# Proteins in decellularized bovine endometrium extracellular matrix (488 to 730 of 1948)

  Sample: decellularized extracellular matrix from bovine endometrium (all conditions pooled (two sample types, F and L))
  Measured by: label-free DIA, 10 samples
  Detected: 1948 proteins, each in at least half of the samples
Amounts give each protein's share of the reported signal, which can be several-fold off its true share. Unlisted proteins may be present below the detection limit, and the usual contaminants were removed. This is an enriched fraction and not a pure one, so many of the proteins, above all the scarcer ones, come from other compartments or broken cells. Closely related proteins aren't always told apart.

ENO1 (Alpha-enolase) [Q9XSJ4]: 0.013%, known location: cytoplasm and cell membrane; ERP44 (Endoplasmic reticulum resident protein 44) [Q3T0L2]: 0.013%, known location: endoplasmic reticulum; HOOK3 (Protein Hook homolog 3) [E1B7Q0]: 0.013%; TPM2 (Tropomyosin beta chain) [Q5KR48]: 0.013%, known location: cytoplasm and cytoskeleton; PSMA3 (Proteasome subunit alpha type-3) [Q58DU5]: 0.013%, known location: cytoplasm and nucleus; RBM39 (RNA binding motif protein 39) [A0A3Q1LWZ4]: 0.013%; RPS6 (Small ribosomal subunit protein eS6) [Q5E995]: 0.013%, known location: cytoplasm and nucleus; BCAS2 (Pre-mRNA-splicing factor SPF27) [Q5E9D4]: 0.013%; TFF2 (TFF2 protein) [A4FUH6]: 0.013%; MYEF2 (Myelin expression factor 2) [A0A3Q1LY89]: 0.013%; MYO6 (Unconventional myosin-VI) [E1BPK6]: 0.013%, known location: Golgi and nucleus; LGALS3 (Galectin) [A6QLZ0]: 0.013%.
ELAVL1 (ELAV-like protein) [Q3ZCE2]: 0.013%; PSMB9 (Proteasome subunit beta type-9) [Q3SZC2]: 0.013%, known location: cytoplasm and nucleus; PRKAR2A (cAMP-dependent protein kinase type II-alpha regulatory subunit) [P00515]: 0.013%, known location: cytoplasm and cell membrane; ALDH2 (Aldehyde dehydrogenase, mitochondrial) [P20000]: 0.013%, known location: mitochondrion; CRYAB (Alpha-crystallin B chain) [P02510]: 0.013%, known location: cytoplasm and nucleus; CLEC3B (Tetranectin) [Q2KIS7]: 0.013%, known location: secreted; SYNCRIP (Synaptotagmin binding cytoplasmic RNA interacting protein) [A0A3Q1M326]: 0.013%; HSD17B10 (3-hydroxyacyl-CoA dehydrogenase type-2) [O02691]: 0.013%, known location: mitochondrion; TRAP1 (Heat shock protein 75 kDa, mitochondrial) [Q2TBI4]: 0.013%, known location: mitochondrion; TXNL1 (Thioredoxin like 1) [A0A3Q1ME81]: 0.013%; UQCRH (Cytochrome b-c1 complex subunit 6, mitochondrial) [P00126]: 0.012%, known location: mitochondrion; DPY30 (Protein dpy-30 homolog) [Q2NKU6]: 0.012%, known location: nucleus and Golgi.
H2BE1 (Histone H2B) [F1N5F3]: 0.012%; PURA (Purine rich element binding protein A) [E1BMW9]: 0.012%; SERPINF1 (Pigment epithelium-derived factor) [Q95121]: 0.012%, known location: secreted and melanosome; CPSF6 (Cleavage and polyadenylation specificity factor subunit 6) [Q0P5D2]: 0.012%, known location: nucleus and nucleoplasm; SEPTIN10 (Septin-10) [Q2KJB1]: 0.012%, known location: cytoplasm and cytoskeleton; UQCRC2 (Cytochrome b-c1 complex subunit 2, mitochondrial) [P23004]: 0.012%, known location: mitochondrion; EFEMP2 (EGF containing fibulin extracellular matrix protein 2) [Q0IIG2]: 0.012%; RPL15 (Large ribosomal subunit protein eL15) [Q5EAD6]: 0.012%, known location: cytoplasm; HPX (Hemopexin) [Q3SZV7]: 0.012%, known location: secreted; RAP1A (Ras-related protein Rap-1A) [P62833]: 0.012%, known location: cell membrane and cytoplasm; ETHE1 (Persulfide dioxygenase ETHE1, mitochondrial) [Q3T094]: 0.012%, known location: cytoplasm and nucleus; TNS1 (Tensin-1) [Q9GLM4]: 0.012%, known location: cell surface and cell junction.
HDGF (Hepatoma-derived growth factor) [Q9XSK7]: 0.012%, known location: nucleus and cytoplasm; PARP1 (Poly [ADP-ribose] polymerase 1) [P18493]: 0.012%, known location: chromosome and nucleus; EIF2S1 (Eukaryotic translation initiation factor 2 subunit 1) [P68102]: 0.012%, known location: cytoplasm and stress granule; SGTA (Small glutamine-rich tetratricopeptide repeat-containing protein alpha) [Q32LM2]: 0.012%, known location: cytoplasm and nucleus; DHRS11 (Dehydrogenase/reductase SDR family member 11) [Q3ZBV9]: 0.012%, known location: secreted; COX4I1 (Cytochrome c oxidase subunit 4 isoform 1, mitochondrial) [P00423]: 0.012%, known location: mitochondrion; DCTN3 (Dynactin subunit 3) [Q0P5A1]: 0.012%, known location: cytoplasm and cytoskeleton; PURB (Purine rich element binding protein B) [A0A3Q1MCZ1]: 0.012%; TOR1AIP1 (Torsin-1A-interacting protein 1) [F1N4E5]: 0.012%, known location: nucleus; GRWD1 (Glutamate-rich WD repeat-containing protein 1) [Q1JQD2]: 0.012%, known location: nucleus and nucleolus; ATP1A1 (Sodium/potassium-transporting ATPase subunit alpha-1) [Q08DA1]: 0.012%, known location: cell membrane and basolateral cell membrane; SORBS3 (Sorbin and SH3 domain containing 3) [A0A3Q1LIZ0]: 0.012%.
PGAM1 (Phosphoglycerate mutase 1) [Q3SZ62]: 0.012%; HSPA12B (Heat shock protein family A (Hsp70) member 12B) [A0A3Q1MFK9]: 0.012%; PLXNB2 (Plexin B2) [A0A3Q1MQ74]: 0.012%; PDLIM4 (PDZ and LIM domain protein 4) [Q3T005]: 0.012%, known location: cytoplasm and cytoskeleton; RABL3 (Rab-like protein 3) [Q32LJ6]: 0.012%; HNRNPDL (HNRPDL protein) [A4IF81]: 0.012%; GANAB (Glucosidase II alpha subunit) [A0A3Q1LZU8]: 0.012%; NCL (Nucleolin) [E1B8K6]: 0.012%; ANXA4 (Annexin A4) [P13214]: 0.011%, known location: zymogen granule membrane; CAPZB (F-actin-capping protein subunit beta) [P79136]: 0.011%, known location: cytoplasm and cytoskeleton; PSMC5 (26S proteasome regulatory subunit 8) [P62194]: 0.011%, known location: cytoplasm and nucleus; ARCN1 (Coatomer subunit delta) [P53619]: 0.011%, known location: cytoplasm and Golgi.
RBBP4 (Histone-binding protein RBBP4) [Q3MHL3]: 0.011%, known location: nucleus and chromosome; CPSF7 (Cleavage and polyadenylation specific factor 7) [F1MU62]: 0.011%; RUVBL1 (RuvB-like helicase) [A7MBG8]: 0.011%; ACADS (Short-chain specific acyl-CoA dehydrogenase, mitochondrial) [Q3ZBF6]: 0.011%, known location: mitochondrion; PI15 (Peptidase inhibitor 15) [G5E5M9]: 0.011%; DNAJA2 (DnaJ homolog subfamily A member 2) [Q2HJ94]: 0.011%, known location: membrane; RPL12 (Large ribosomal subunit protein uL11) [P61284]: 0.011%, known location: cytoplasm; U2AF2 (Splicing factor U2AF subunit) [Q24JZ8]: 0.011%; F2 (Prothrombin) [P00735]: 0.011%, known location: secreted and extracellular space; TFG (TFG protein) [Q3SX36]: 0.011%; PDIA4 (Protein disulfide-isomerase A4) [Q29RV1]: 0.011%, known location: endoplasmic reticulum and melanosome; SEC23IP (SEC23 interacting protein) [E1BKW5]: 0.011%.
MAPRE3 (Microtubule associated protein RP/EB family member 3) [Q0VC55]: 0.011%; ALDOC (Fructose-bisphosphate aldolase) [Q3ZBY4]: 0.011%; SEC23A (Protein transport protein Sec23A) [A2VDL8]: 0.011%, known location: cytoplasmic vesicle and copii-coated vesicle membrane; MSN (Moesin) [Q2HJ49]: 0.011%, known location: cell membrane and cytoplasm; FSCN1 (Fascin) [Q3MHK9]: 0.011%; SMARCB1 (SWI/SNF-related matrix-associated actin-dependent regulator of chromatin subfamily B member 1) [Q5BIN2]: 0.011%, known location: nucleus; C6 (Complement component C6) [Q29RU4]: 0.011%, known location: secreted and target cell membrane; PLA2G1B (Phospholipase A2) [P00593]: 0.011%, known location: secreted; MAP1B (Microtubule associated protein 1B) [A0A3Q1MTY6]: 0.011%; EHD2 (EH-domain containing 2) [Q2KJ47]: 0.011%; SORBS2 (Uncharacterized protein) [A0A3Q1M7N6]: 0.011%; CALU (Calumenin) [Q3T0K1]: 0.011%, known location: endoplasmic reticulum and Golgi.
FKBP10 (Peptidyl-prolyl cis-trans isomerase FKBP10) [Q2HJ89]: 0.011%, known location: endoplasmic reticulum; SNRPD2 (Small nuclear ribonucleoprotein Sm D2) [Q3SZF8]: 0.011%, known location: cytoplasm and cytosol; MECP2 (Methyl-CpG-binding protein 2) [A0A3Q1M211]: 0.011%; ITGA6 (Integrin subunit alpha 6) [A0A3Q1M8K4]: 0.011%; RBM3 (RNA binding motif protein 3) [F6RBQ9]: 0.011%; PPP1R7 (Protein phosphatase 1 regulatory subunit 7) [Q3T0W4]: 0.011%, known location: nucleus; PSMC4 (26S proteasome regulatory subunit 6B) [Q3T030]: 0.011%, known location: cytoplasm and nucleus; EIF5A (Eukaryotic translation initiation factor 5A-1) [Q6EWQ7]: 0.011%, known location: cytoplasm and nucleus; FHL3 (Four and a half LIM domains protein 3) [Q3ZBI6]: 0.011%, known location: nucleus and cytoplasm; CAPNS1 (Calpain small subunit 1) [P13135]: 0.011%, known location: cytoplasm and cell membrane; PEBP1 (Phosphatidylethanolamine-binding protein 1) [P13696]: 0.011%, known location: cytoplasm; GNAI2 (G protein subunit alpha i2) [A7MBH9]: 0.011%.
FERMT2 (FERMT2 protein) [A7MB21]: 0.011%; NDUFS1 (NADH-ubiquinone oxidoreductase 75 kDa subunit, mitochondrial) [P15690]: 0.011%, known location: mitochondrion; RPL11 (Large ribosomal subunit protein uL5) [Q3T087]: 0.011%, known location: nucleus and nucleolus; UNC119B (Unc-119 lipid binding chaperone B) [E1BIZ3]: 0.011%; FLNB (Filamin B) [A0A3Q1M0Y7]: 0.011%; ARPC1A (Actin-related protein 2/3 complex subunit 1A) [Q1JP79]: 0.011%, known location: cytoplasm and cytoskeleton; PSMA7 (Proteasome subunit alpha type-7) [Q3ZBG0]: 0.011%, known location: cytoplasm and nucleus; CAPN2 (Calpain-2 catalytic subunit) [Q27971]: 0.011%, known location: cytoplasm and cell membrane; SH3GL1 (Endophilin-A2) [Q2KJA1]: 0.011%, known location: cytoplasm and early endosome membrane; CLPS (Colipase) [A0JNQ7]: 0.011%, known location: secreted; ACTR2 (Actin-related protein 2) [A7MB62]: 0.011%, known location: cytoplasm and cytoskeleton; P82943 (Regakine-1): 0.01%, known location: secreted.
LSM1 (U6 snRNA-associated Sm-like protein LSm1) [Q5E9Z8]: 0.01%, known location: cytoplasm and p-body; RPLP0 (Large ribosomal subunit protein uL10) [Q95140]: 0.01%, known location: nucleus and cytoplasm; TBL1XR1 (TBL1X receptor 1) [F1MFJ6]: 0.01%; LRPAP1 (LDL receptor related protein associated protein 1) [Q148K7]: 0.01%; DBN1 (Drebrin 1) [A1L5A7]: 0.01%; G3N0S9 (Sushi domain-containing protein): 0.01%; SRPK2 (SRSF protein kinase 2) [A0A3Q1LKL2]: 0.01%; CRP (Pentaxin) [C4T8B4]: 0.01%; CTSD (Cathepsin D) [P80209]: 0.01%, known location: lysosome and melanosome; IMMT (MICOS complex subunit MIC60) [A0A3Q1MFE4]: 0.01%; MMRN2 (Multimerin 2) [E1BJW3]: 0.01%; PSMC6 (26S proteasome regulatory subunit 10B) [Q2KIW6]: 0.01%, known location: cytoplasm and nucleus.
HADH (Hydroxyacyl-CoA dehydrogenase) [F1N338]: 0.01%; HADHA (Enoyl-CoA hydratase) [A0A3Q1NDR1]: 0.01%; ECM2 (Extracellular matrix protein 2) [Q3MHH9]: 0.01%, known location: secreted and extracellular space; ARPC2 (Actin-related protein 2/3 complex subunit 2) [Q3MHR7]: 0.01%, known location: cytoplasm and cytoskeleton; ARL3 (ADP-ribosylation factor-like protein 3) [Q2TBW6]: 0.01%, known location: Golgi and cytoplasm; PLBD2 (Putative phospholipase B-like 2) [Q2KIY5]: 0.01%, known location: lysosome; NAP1L4 (Nucleosome assembly protein 1-like 4) [Q2TA40]: 0.01%, known location: nucleus and cytoplasm; CPNE1 (Copine-1) [Q08DB4]: 0.01%, known location: nucleus and cytoplasm; MTA2 (Metastasis associated 1 family member 2) [Q1RMW3]: 0.01%; ARHGEF7 (Rho guanine nucleotide exchange factor 7) [A0A3Q1M694]: 0.01%; CAPS (Calcyphosin) [Q0VCC0]: 0.01%, known location: cytoplasm; PTBP1 (Polypyrimidine tract-binding protein 1) [Q8WN55]: 0.01%, known location: nucleus.
RPL23 (Large ribosomal subunit protein uL14) [Q3T057]: 0.01%, known location: cytoplasm; ACSF2 (Medium-chain acyl-CoA ligase ACSF2, mitochondrial) [Q17QJ1]: 0.01%, known location: mitochondrion; COX7A2 (Cytochrome c oxidase subunit 7A2, mitochondrial) [P13184]: 0.01%, known location: mitochondrion; DHX9 (ATP-dependent RNA helicase A) [Q28141]: 0.01%, known location: nucleus and nucleoplasm; CDKN2AIPNL (CDKN2AIP N-terminal-like protein) [Q24JY8]: 0.01%; AK3 (GTP:AMP phosphotransferase AK3, mitochondrial) [P08760]: 0.0099%, known location: mitochondrion; TRA2B (Transformer-2 protein homolog beta) [Q3ZBT6]: 0.0099%, known location: nucleus; PDHB (Pyruvate dehydrogenase E1 component subunit beta, mitochondrial) [P11966]: 0.0098%, known location: mitochondrion; TF (Serotransferrin) [Q29443]: 0.0098%, known location: secreted; SAO (Amine oxidase) [E1BJN3]: 0.0098%; ERC1 (ELKS/RAB6-interacting/CAST family member 1) [A0A3Q1LTK7]: 0.0098%; SUDS3 (Sin3 histone deacetylase corepressor complex component SDS3) [A6H6W9]: 0.0098%, known location: nucleus.
ST13 (Heat shock 70kD protein binding protein) [A7E3S8]: 0.0098%; SUMO2/SUMO3 (Small ubiquitin-related modifier 2) [P61955]: 0.0098%, known location: nucleus and pml body; SNU13 (NHP2-like protein 1) [Q3B8S0]: 0.0098%, known location: nucleus and nucleolus; CENPV (CENP-V/GFA domain-containing protein) [G3N1U1]: 0.0098%; SNTB2 (SNTB2 protein) [A7YWQ4]: 0.0097%; COPB2 (Coatomer subunit beta') [P35605]: 0.0097%, known location: cytoplasm and cytosol; LRP1 (LDL receptor related protein 1) [E1BGJ0]: 0.0097%; ACLY (ATP-citrate synthase) [Q32PF2]: 0.0097%, known location: cytoplasm and cytosol; RBM4B (RNA binding motif protein 4B) [Q2KIV3]: 0.0097%; EML4 (EMAP like 4) [A0A3Q1LLV8]: 0.0096%; SKP1 (S-phase kinase-associated protein 1) [Q3ZCF3]: 0.0096%; WDR5 (WD repeat-containing protein 5) [Q2KIG2]: 0.0096%, known location: nucleus.
RBM25 (RNA binding motif protein 25) [E1BHM5]: 0.0096%; CRIP1 (Cysteine-rich protein 1) [Q56K04]: 0.0095%; H1-10 (H1.10 linker histone) [F1MMU4]: 0.0095%; CFI (Complement factor I) [A0A3Q1LGM4]: 0.0095%; COPG1 (Coatomer subunit gamma-1) [P53620]: 0.0094%, known location: cytoplasm and cytosol; RABEP2 (Rab GTPase-binding effector protein 2) [A4FUG8]: 0.0094%, known location: cytoplasm and early endosome; AP2B1 (AP-2 complex subunit beta) [P63009]: 0.0094%, known location: cell membrane and membrane; CSPG4 (Chondroitin sulfate proteoglycan 4) [F1MY84]: 0.0094%; TTR (Transthyretin) [O46375]: 0.0093%, known location: secreted; KLK1 (Glandular kallikrein) [Q6H320]: 0.0093%; ACAA2 (3-ketoacyl-CoA thiolase, mitochondrial) [Q3T0R7]: 0.0093%, known location: mitochondrion; APEX1 (DNA repair nuclease/redox regulator APEX1) [P23196]: 0.0092%, known location: nucleus and nucleolus.
ATP5ME (ATP synthase F(0) complex subunit e, mitochondrial) [Q00361]: 0.0092%, known location: mitochondrion; HP1BP3 (Heterochromatin protein 1-binding protein 3) [Q08DU9]: 0.0092%, known location: nucleus and chromosome; SNX2 (Sorting nexin-2) [Q2TBW7]: 0.0092%, known location: early endosome membrane and cell projection; PRPS1 (Ribose-phosphate pyrophosphokinase 1) [Q2HJ58]: 0.0092%; LIMS2 (LIM and senescent cell antigen-like-containing domain protein 2) [Q2KJ33]: 0.0092%, known location: cell junction and focal adhesion; CANX (Calnexin) [A7Z066]: 0.0092%; CD248 (CD248 molecule) [E1BC38]: 0.0092%; NAXD (ATP-dependent (S)-NAD(P)H-hydrate dehydratase) [E1BNQ4]: 0.0092%, known location: mitochondrion; ARPC3 (Actin-related protein 2/3 complex subunit 3) [Q3T035]: 0.0092%, known location: cytoplasm and cytoskeleton; SNX9 (Sorting nexin) [A0A3Q1LUG5]: 0.0091%; POLR2H (DNA-directed RNA polymerases I, II, and III subunit RPABC3) [F2Z4H3]: 0.0091%, known location: nucleus and nucleolus; TRIP10 (Thyroid hormone receptor interactor 10) [A2VDU0]: 0.0091%.
PCYT1A (Choline-phosphate cytidylyltransferase) [A0A3Q1M4Q5]: 0.009%; VPS35 (Vacuolar protein sorting-associated protein 35) [Q2HJG5]: 0.009%, known location: cytoplasm and membrane; AGRN (Agrin) [A0A3Q1LTY7]: 0.009%; KANK3 (KN motif and ankyrin repeat domains 3) [E1BNU3]: 0.009%; NUP54 (Nucleoporin 54) [Q24K19]: 0.009%; ACAT1 (Acetyl-CoA acetyltransferase, mitochondrial) [Q29RZ0]: 0.009%, known location: mitochondrion; SF3B3 (Splicing factor 3B subunit 3) [A0JN52]: 0.0089%, known location: nucleus; TCP1 (T-complex protein 1 subunit alpha) [Q32L40]: 0.0089%, known location: cytoplasm and cytosol; FAM180B (Family with sequence similarity 180 member B) [A0A3Q1M335]: 0.0089%; CHMP4B (CHMP4B protein) [Q08E32]: 0.0089%; ACO1 (Cytoplasmic aconitate hydratase) [Q0VCU1]: 0.0089%, known location: cytoplasm and cytosol; RPS28 (Small ribosomal subunit protein eS28) [Q56JX6]: 0.0089%, known location: cytoplasm and cytosol.
NAPA (Alpha-soluble NSF attachment protein) [P81125]: 0.0088%, known location: cell membrane; A0A6B9SE37 (Ig lamda chain variable region): 0.0088%; GOT2 (Aspartate aminotransferase, mitochondrial) [P12344]: 0.0088%, known location: mitochondrion and cell membrane; LAMA3 (Laminin subunit alpha 3) [F1MDD5]: 0.0088%; BAG3 (BAG3 protein) [A2VE51]: 0.0088%; UTRN (Utrophin) [F1MRT9]: 0.0088%; AHSG (Alpha-2-HS-glycoprotein) [P12763]: 0.0088%, known location: secreted; TRA2A (Transformer 2 alpha homolog) [Q2KJ71]: 0.0087%; RBKS (Ribokinase) [E1BJH7]: 0.0087%; CCT2 (T-complex protein 1 subunit beta) [Q3ZBH0]: 0.0087%, known location: cytoplasm; UGP2 (UTP--glucose-1-phosphate uridylyltransferase) [Q07130]: 0.0086%, known location: cytoplasm; UBA1 (Ubiquitin-like modifier-activating enzyme 1) [A3KMV5]: 0.0086%, known location: cytoplasm and mitochondrion.
CELF2 (CUGBP Elav-like family member 2) [A0A3Q1MSL2]: 0.0086%; RPS3 (Small ribosomal subunit protein uS3) [Q3T169]: 0.0086%, known location: cytoplasm and nucleus; SUCLG1 (Succinate--CoA ligase [ADP/GDP-forming] subunit alpha, mitochondrial) [Q58DR8]: 0.0086%, known location: mitochondrion; IDH3G (Isocitrate dehydrogenase [NAD] subunit gamma, mitochondrial) [Q58CP0]: 0.0085%, known location: mitochondrion; ARPC5 (Actin-related protein 2/3 complex subunit 5) [Q3SYX9]: 0.0085%, known location: cytoplasm and cytoskeleton; CTBP2 (C-terminal-binding protein 2) [Q0VCQ1]: 0.0085%, known location: nucleus and synapse; FKBP2 (Peptidyl-prolyl cis-trans isomerase FKBP2) [Q32PA9]: 0.0085%, known location: endoplasmic reticulum; USF2 (Upstream transcription factor 2, c-fos interacting) [A0A3Q1LR26]: 0.0085%; NUDC (Nuclear migration protein nudC) [Q17QG2]: 0.0085%, known location: cytoplasm and cytoskeleton; CNN3 (Calponin-3) [Q32L92]: 0.0085%; WDR1 (WD repeat-containing protein 1) [Q2KJH4]: 0.0085%, known location: cytoplasm and cytoskeleton; BGN (Biglycan) [P21809]: 0.0085%, known location: secreted and extracellular space.
NUP62 (Nucleoporin 62) [A0A3Q1M9H9]: 0.0085%; PUF60 (Poly(U)-binding-splicing factor PUF60) [Q2HJG2]: 0.0084%, known location: nucleus; GTF2I (General transcription factor II-I) [A7MB80]: 0.0084%, known location: cytoplasm and nucleus; SELENBP1 (Methanethiol oxidase) [Q2KJ32]: 0.0084%, known location: nucleus and cytoplasm; PDCD6 (PDCD6 protein) [Q1LZ81]: 0.0083%; F10 (Coagulation factor X) [P00743]: 0.0083%, known location: secreted; EMILIN3 (Elastin microfibril interfacer 3) [F1N2E4]: 0.0083%; MACROH2A2 (Core histone macro-H2A) [Q1LZ92]: 0.0083%; CCAR1 (Cell division cycle and apoptosis regulator 1) [E1BJ81]: 0.0083%; CAPG (Macrophage-capping protein) [Q865V6]: 0.0083%, known location: nucleus and cytoplasm; QKI (KH domain-containing RNA-binding protein QKI) [Q5W9D7]: 0.0083%, known location: nucleus and cytoplasm; TPPP3 (Tubulin polymerization-promoting protein family member 3) [Q3ZCC8]: 0.0082%, known location: cytoplasm and cytoskeleton.
C7 (Complement component C7) [Q29RQ1]: 0.0082%, known location: secreted and target cell membrane; MLEC (MLEC protein) [A6H797]: 0.0082%; MBNL1 (Muscleblind like splicing regulator 1) [A0A3Q1LJR6]: 0.0082%; CBX5 (Chromobox 5) [F2Z4J7]: 0.0082%; ZNRD2 (Zinc ribbon domain containing 2) [A0A3Q1MUH5]: 0.0082%; SPON1 (Spondin-1) [Q9GLX9]: 0.0082%, known location: secreted and extracellular space; GDI1 (Rab GDP dissociation inhibitor alpha) [P21856]: 0.0081%, known location: cytoplasm and Golgi; FBLN2 (Fibulin 2) [A0A3Q1LJK4]: 0.0081%; MMP3 (Matrix metallopeptidase 3) [F1MTX6]: 0.0081%; CLTA (Clathrin light chain A) [P04973]: 0.0081%, known location: cytoplasmic vesicle membrane and membrane; TST (Thiosulfate sulfurtransferase) [P00586]: 0.0081%, known location: mitochondrion; GTF2A2 (Transcription initiation factor IIA subunit 2) [Q32L01]: 0.0081%.
NIPSNAP2 (Glioblastoma amplified sequence) [Q3SWX4]: 0.0081%; BIN1 (Bridging integrator 1) [A0A3Q1LV21]: 0.0081%; TES (Testin) [Q2YDE9]: 0.0081%, known location: cytoplasm and cell junction.